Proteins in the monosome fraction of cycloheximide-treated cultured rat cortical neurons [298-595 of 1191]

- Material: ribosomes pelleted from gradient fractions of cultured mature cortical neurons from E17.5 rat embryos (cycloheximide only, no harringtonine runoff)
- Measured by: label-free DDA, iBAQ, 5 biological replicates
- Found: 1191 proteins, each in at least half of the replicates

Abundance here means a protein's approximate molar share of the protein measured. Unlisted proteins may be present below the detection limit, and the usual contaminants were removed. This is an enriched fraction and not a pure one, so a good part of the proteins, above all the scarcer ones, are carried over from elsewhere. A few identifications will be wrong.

SNRPD2: 0.042%, known location: cytoplasm and cytosol; GNAI2: 0.041%, known location: cytoplasm and cytoskeleton; RALA: 0.041%, known location: cell membrane and cleavage furrow; PRKRA: 0.041%, known location: cytoplasm and perinuclear region; SEPTIN11: 0.041%, known location: cytoplasm and cytoskeleton; CSNK2A1/CSNK2A3: 0.041%, known location: nucleus; AP2M1: 0.04%, known location: cell membrane and membrane; CNTN1: 0.04%, known location: cell membrane; PPP2R1A: 0.04%, known location: cytoplasm and nucleus; ILF2: 0.04%, known location: nucleus and nucleolus; PSMB4: 0.039%, known location: cytoplasm and nucleus; SAP18: 0.039%, known location: nucleus and cytoplasm; ADRM1: 0.039%, detected in 4 of 5, known location: cytoplasm and nucleus; RBBP4: 0.039%, known location: nucleus and chromosome; DCTN2: 0.038%, known location: cytoplasm and cytoskeleton; CAMK2D: 0.038%; YWHAQ: 0.038%, known location: cytoplasm; RHOA/RHOC: 0.038%, known location: cell membrane and cytoplasm; ALYREF: 0.037%, known location: nucleus and cytoplasm; SLC25A12: 0.037%, known location: mitochondrion; PSMB6: 0.037%, known location: cytoplasm and nucleus; HNRNPR: 0.036%, known location: nucleus and microsome; ATP2B1: 0.036%, known location: cell membrane and basolateral cell membrane.
LDHB: 0.036%, known location: cytoplasm and mitochondrion; EIF3F: 0.036%, known location: cytoplasm; NDUFS7: 0.035%, known location: mitochondrion; ATP1A1: 0.035%, known location: cell membrane and basolateral cell membrane; RAB7A: 0.034%, known location: cytoplasmic vesicle and phagosome membrane; HNRNPU: 0.034%, known location: nucleus and chromosome; RUVBL1: 0.034%, known location: nucleus and nucleoplasm; RAC1/RAC3: 0.034%, known location: cell membrane and melanosome; SLC25A22: 0.034%, known location: mitochondrion; CDC42: 0.034%, known location: cell membrane and cytoplasm; ATP6V1H: 0.034%, known location: cytoplasmic vesicle and clathrin-coated vesicle membrane; TUBA4A: 0.033%, known location: cytoplasm and cytoskeleton; ATP6V1D: 0.033%, known location: membrane and cytoplasmic vesicle; TMOD2: 0.033%, known location: cytoplasm and cytoskeleton; RNPS1: 0.033%, known location: nucleus and cytoplasm; SLC25A3: 0.033%, known location: mitochondrion; MRPL41: 0.033%, known location: mitochondrion; ENO1: 0.033%, known location: cytoplasm and cell membrane; AP2A1: 0.033%, known location: cell membrane and membrane; ATP6V1C1: 0.033%, known location: cytoplasmic vesicle and secretory vesicle; ATP2A2: 0.032%, known location: endoplasmic reticulum and sarcoplasmic reticulum membrane; ALDOA: 0.032%, known location: cytoplasm and myofibril; SEPTIN5: 0.032%, known location: cytoplasm and cytoskeleton.
VSNL1: 0.032%; DYNC1LI1: 0.031%, known location: cytoplasm and chromosome; KRAS: 0.031%, known location: cell membrane and endomembrane system; GNAQ: 0.03%, known location: cell membrane and Golgi; PRDX1: 0.03%, known location: cytoplasm and melanosome; SNRPG/SNRPGP15: 0.03%, known location: cytoplasm and cytosol; SLC25A4: 0.03%, known location: mitochondrion and membrane; TRA2B: 0.029%, known location: nucleus; LY6H: 0.029%, known location: cell membrane; SRSF4: 0.029%, known location: nucleus; COPE: 0.028%, known location: cytoplasm and Golgi; EIF6: 0.028%, known location: cytoplasm and nucleus; HNRNPH1: 0.028%, known location: nucleus and nucleoplasm; GNG3: 0.028%, known location: cell membrane; CAND1: 0.028%, known location: cytoplasm and nucleus; PHGDH: 0.027%; ELOC: 0.027%, known location: nucleus; MATR3: 0.027%, known location: nucleus; NAP1L1: 0.027%; YWHAH: 0.027%; PRKAR2B: 0.027%, known location: cytoplasm and cell membrane; SNRPD1: 0.027%, known location: cytoplasm and cytosol; FASN: 0.027%, known location: cytoplasm and melanosome.
MAP1B: 0.026%, known location: cytoplasm and cytoskeleton; PPP1CC: 0.026%, known location: cytoplasm and nucleus; MRPL49: 0.026%, known location: mitochondrion; ILF3: 0.025%, known location: nucleus and nucleolus; COPB2: 0.025%, known location: cytoplasm and cytosol; RAB10: 0.025%, known location: cytoplasmic vesicle membrane and Golgi; LARS1: 0.025%, known location: cytoplasm; CAMKV: 0.025%, known location: cell membrane and cytoplasmic vesicle membrane; RUVBL2: 0.025%, known location: nucleus and nucleoplasm; SKP1: 0.025%; EIF4A3: 0.024%, known location: nucleus and cytoplasm; CAP1: 0.024%, known location: cell membrane; COPA: 0.024%, known location: cytoplasm and Golgi; ACLY: 0.024%, known location: cytoplasm and cytosol; SEPTIN9: 0.024%, known location: cytoplasm and cytoskeleton; YBX1: 0.024%, known location: cytoplasm and nucleus; NDUFA7: 0.023%, known location: mitochondrion; CDIPT: 0.023%, known location: endoplasmic reticulum and cell membrane; RAB5C/RAB5B/RAB5A: 0.023%, known location: cell membrane and early endosome membrane; RTN3: 0.023%, known location: endoplasmic reticulum and Golgi; TUBA1B: 0.022%, known location: cytoplasm and cytoskeleton; GJA1: 0.022%, known location: cell membrane and cell junction; SND1: 0.022%, known location: cytoplasm and nucleus.
EEF1E1: 0.022%, known location: cytoplasm and cytosol; SEC22B: 0.022%, known location: endoplasmic reticulum and Golgi; SUMO2/SUMO4/SUMO3: 0.022%, known location: nucleus and pml body; IARS1: 0.022%, known location: cytoplasm and cytosol; LSAMP: 0.022%, known location: cell membrane; PURA: 0.021%, known location: nucleus; CCAR2: 0.021%, known location: nucleus and cytoplasm; RAB6B: 0.021%, known location: Golgi and endoplasmic reticulum; LMNB1: 0.021%, known location: nucleus; IDH3A: 0.021%, known location: mitochondrion; BTF3L4: 0.021%; CAPZA1: 0.021%, known location: cytoplasm and cytoskeleton; HNRNPAB: 0.021%, known location: nucleus and cytoplasm; EEF1A2: 0.021%, known location: endoplasmic reticulum; MRPL22: 0.02%, known location: mitochondrion; PURB: 0.02%, known location: nucleus; DNAJA2: 0.02%, known location: membrane; LDHA: 0.02%, known location: cytoplasm; RHOB: 0.02%, known location: late endosome membrane and cell membrane; DAD1: 0.02%, known location: endoplasmic reticulum; HSPE1: 0.02%, known location: mitochondrion; HSP90B1: 0.02%, known location: endoplasmic reticulum and sarcoplasmic reticulum lumen; RAB14: 0.02%, known location: recycling endosome and early endosome membrane.
PCBP2/PCBP3: 0.02%, known location: nucleus and cytoplasm; ERLIN1: 0.02%, known location: endoplasmic reticulum; TMED10: 0.02%, known location: endoplasmic reticulum and Golgi; SNRPE: 0.02%, known location: cytoplasm and cytosol; EPRS1: 0.019%, known location: cytoplasm and cytosol; MYO6: 0.019%; AIMP2: 0.019%, known location: cytoplasm and cytosol; SEPTIN2: 0.019%, known location: cytoplasm and cytoskeleton; RPN1: 0.019%, known location: endoplasmic reticulum and melanosome; RPN2: 0.019%, known location: endoplasmic reticulum; PPP3R1: 0.019%, known location: cytoplasm and cytosol; RAB18: 0.019%, known location: endoplasmic reticulum and Golgi; MRPL43: 0.019%, known location: mitochondrion; DCLK1: 0.019%; PLEC: 0.019%, known location: cytoplasm and cytoskeleton; TECR: 0.019%, known location: endoplasmic reticulum; SURF4: 0.018%, known location: endoplasmic reticulum and Golgi; MRPL48: 0.018%, known location: mitochondrion; CAMK2G: 0.018%, known location: sarcoplasmic reticulum membrane; PFKM: 0.018%, known location: cytoplasm; TKT: 0.018%; OPCML: 0.018%, known location: cell membrane; FUS/TAF15: 0.018%, detected in 4 of 5, known location: nucleus.
EIF3C/EIF3CL: 0.018%, known location: cytoplasm; HNRNPM: 0.018%, known location: nucleus and nucleolus; MRPS16: 0.018%, known location: mitochondrion; ANK2: 0.018%, known location: cytoplasm and cytoskeleton; HNRNPF: 0.018%, known location: nucleus and nucleoplasm; CS: 0.018%, known location: mitochondrion; HK1: 0.018%, known location: mitochondrion and cytoplasm; SEPTIN3: 0.018%, known location: cytoplasm and cytoskeleton; SFXN3: 0.017%, known location: mitochondrion; GSN: 0.017%; BAG2: 0.017%; DNAJA1: 0.017%, known location: membrane and cytoplasm; YWHAB: 0.017%, known location: cytoplasm and melanosome; SSR1: 0.017%, known location: endoplasmic reticulum; TRAPPC3: 0.017%, known location: Golgi and endoplasmic reticulum; SLC25A1: 0.017%, known location: mitochondrion; PPP2CA/PPP2CB: 0.017%, known location: cytoplasm and nucleus; SAMM50: 0.017%, known location: mitochondrion and cytoplasm; DLD: 0.017%, known location: mitochondrion and nucleus; NTM: 0.016%, known location: cell membrane; STMN2: 0.016%, known location: cytoplasm and perinuclear region; EIF3K: 0.016%, known location: nucleus and cytoplasm; EFTUD2: 0.016%, known location: nucleus.
TUBG1/TUBG2: 0.016%, known location: cytoplasm and cytoskeleton; SRSF7: 0.016%, known location: nucleus and cytoplasm; EIF3L: 0.016%, known location: cytoplasm; MAT2A: 0.016%; SLC2A1: 0.016%, known location: cell membrane and melanosome; CAV1: 0.016%, known location: Golgi and cell membrane; PYGB: 0.016%; ATP1A2: 0.016%, known location: membrane and cell membrane; GNG7: 0.016%, known location: cell membrane; DDX5: 0.016%, known location: nucleus and nucleolus; ARL8B/ARL8A: 0.016%, known location: late endosome membrane and lysosome; MRPL47: 0.015%, known location: mitochondrion; SCAMP1: 0.015%, known location: Golgi and recycling endosome membrane; ALDH2: 0.015%, known location: mitochondrion; QARS1: 0.015%, known location: cytoplasm and cytosol; MRPS25: 0.015%, known location: mitochondrion; DCTN1: 0.015%, known location: cytoplasm and cytoskeleton; NAPB: 0.015%, known location: membrane; RUFY3: 0.015%, known location: cytoplasm and endomembrane system; SERPINE2: 0.015%, known location: secreted and extracellular space; SSR4: 0.015%, known location: endoplasmic reticulum; ACTR3B: 0.014%, known location: cytoplasm and cytoskeleton; GID8: 0.014%, known location: cytoplasm and nucleus.
HNRNPA3: 0.014%, known location: nucleus; OPA1: 0.014%, known location: mitochondrion; TMEM50B: 0.014%, known location: endoplasmic reticulum and Golgi; SYNCRIP: 0.014%, known location: cytoplasm and microsome; EIF3I: 0.014%, known location: cytoplasm; PPIA/PPIAL4F/PPIAL4C/…: 0.014%, known location: cytoplasm and secreted; PRKACA: 0.014%, known location: cytoplasm and cell membrane; GDAP1: 0.014%; DBT: 0.014%, known location: mitochondrion; SNRPN/SNRPB: 0.014%, known location: nucleus; UFM1: 0.014%, known location: nucleus and cytoplasm; DCTN3: 0.014%, known location: cytoplasm and cytoskeleton; GDI1: 0.013%, known location: cytoplasm and Golgi; MRPL39: 0.013%, known location: mitochondrion; AP2A2: 0.013%, known location: cell membrane and membrane; NCDN: 0.013%, known location: cytoplasm and cytosol; ELAVL4: 0.013%, known location: cytoplasm and perikaryon; TFG: 0.013%; PRPS1: 0.013%; EIF3E: 0.013%, known location: cytoplasm and nucleus; EMC8: 0.013%, known location: endoplasmic reticulum; MRPL19: 0.013%, known location: mitochondrion; TMED7: 0.013%, known location: endoplasmic reticulum and Golgi.
EIF3A: 0.013%, known location: cytoplasm; S100A16: 0.013%, known location: nucleus and nucleolus; SV2A: 0.013%, known location: presynapse and cytoplasmic vesicle; CACNA2D1: 0.012%, known location: membrane and cell membrane; SNRPA: 0.012%, known location: nucleus; EIF3M: 0.012%, known location: cytoplasm; CKMT1A: 0.012%, known location: mitochondrion; MRPS35: 0.012%, known location: mitochondrion; CHTOP: 0.012%, known location: nucleus and nucleolus; DDOST: 0.012%, known location: endoplasmic reticulum; ATP1B2: 0.012%, known location: cell membrane; UGP2: 0.012%, known location: cytoplasm; COPB1: 0.012%, known location: cytoplasm and Golgi; RAN: 0.012%, known location: nucleus and cytoplasm; ATAD3A/ATAD3C: 0.012%, known location: mitochondrion; RAB3C: 0.012%, detected in 4 of 5, known location: cell membrane; RPS29: 0.012%, known location: cytoplasm and cytosol; U2AF2: 0.012%, known location: nucleus; GNAI1: 0.012%, known location: nucleus and cytoplasm; CORO1B: 0.012%, known location: cytoplasm and cytoskeleton; MARCKS: 0.012%, known location: cell membrane and cytoplasm; HNRNPA2B1: 0.012%, known location: nucleus and nucleoplasm; MARS1: 0.011%, known location: cytoplasm and cytosol.
EHD1: 0.011%, known location: recycling endosome membrane and early endosome membrane; FRY: 0.011%, known location: cytoplasm and cytoskeleton; FLNA: 0.011%, known location: cytoplasm and cell cortex; ERGIC1: 0.011%, known location: endoplasmic reticulum and Golgi; SDHB: 0.011%, known location: mitochondrion; BRK1: 0.011%, known location: cytoplasm and cytoskeleton; DHX9: 0.011%, known location: nucleus and nucleoplasm; NSG1: 0.011%, known location: membrane and Golgi; PABPC4: 0.011%, known location: cytoplasm; ACTR10: 0.011%, known location: cytoplasm and cytoskeleton; EIF3H: 0.011%, known location: cytoplasm; NIPSNAP2: 0.011%, known location: mitochondrion; ITM2B: 0.011%, known location: Golgi and cell membrane; KCTD12: 0.01%, known location: presynaptic cell membrane and postsynaptic cell membrane; WDR91: 0.01%, known location: early endosome membrane and late endosome membrane; IST1: 0.01%, detected in 4 of 5, known location: cytoplasmic vesicle and cytoplasm; NDUFB10: 0.01%, known location: mitochondrion; CELF2: 0.01%, known location: nucleus and cytoplasm; GNB4: 0.01%; PAICS: 0.01%; GYS1: 0.01%; MAPT: 0.0099%, known location: cytoplasm and cytosol; SARNP: 0.0098%, known location: nucleus.
ATP2B2: 0.0098%, known location: cell membrane and synapse; PRDX3: 0.0098%, known location: mitochondrion and cytoplasm; SCPEP1: 0.0097%, detected in 4 of 5, known location: secreted; EIF3D: 0.0097%, known location: cytoplasm; LRRC59: 0.0097%, known location: microsome membrane and endoplasmic reticulum; DSTN: 0.0096%, detected in 4 of 5; MRPL13: 0.0096%, known location: mitochondrion; ACTN4: 0.0096%, known location: nucleus and cytoplasm; CKAP4: 0.0096%, known location: endoplasmic reticulum and cell membrane; IPO5: 0.0096%, known location: cytoplasm and nucleus; ME1: 0.0095%, known location: cytoplasm; CDH13: 0.0095%, known location: cell membrane and cytoplasm; CYFIP2: 0.0095%, known location: cytoplasm and nucleus; RBMX/RBMXL1: 0.0095%, known location: nucleus; MRPS30: 0.0094%, detected in 4 of 5, known location: mitochondrion; LARP1: 0.0094%, known location: cytoplasm and cytoplasmic granule; LACTB: 0.0094%, known location: mitochondrion; RTCB: 0.0093%, known location: nucleus and cytoplasm; SLC1A2: 0.0093%, known location: cell membrane; MRPL14: 0.0092%, detected in 4 of 5, known location: mitochondrion; LRP1: 0.0091%, known location: cell membrane and membrane; CENPV: 0.009%, known location: chromosome and centromere; TARDBP: 0.0087%, known location: nucleus and cytoplasm.
COPS4: 0.0087%, known location: cytoplasm and nucleus; MYH9: 0.0087%, known location: cytoplasm and cytoskeleton; SSBP1: 0.0087%, detected in 4 of 5, known location: mitochondrion; DYNLT1: 0.0087%, detected in 4 of 5, known location: Golgi and cytoplasm; HADHB: 0.0086%, known location: mitochondrion and endoplasmic reticulum; DNM1L: 0.0086%, known location: cytoplasm and cytosol; SDHA: 0.0085%, known location: mitochondrion; EIF3B: 0.0085%, known location: cytoplasm and stress granule; NONO: 0.0085%, known location: nucleus and nucleolus; MRPS9: 0.0085%, known location: mitochondrion; STOM: 0.0085%, known location: cell membrane and cytoplasm; COPG1: 0.0084%, known location: cytoplasm and Golgi; COPS3: 0.0084%, known location: cytoplasm and nucleus; ELOB: 0.0084%, known location: nucleus; SFPQ: 0.0084%, known location: nucleus and cytoplasm; MCU: 0.0083%, known location: mitochondrion; PTPRS: 0.0083%, known location: cell membrane and cell projection; MDH2: 0.0082%, known location: mitochondrion; PRDX2: 0.0081%, known location: cytoplasm; TOP1: 0.0081%, known location: nucleus and nucleolus; MRPS23: 0.008%, known location: mitochondrion; MPC2: 0.008%, known location: mitochondrion.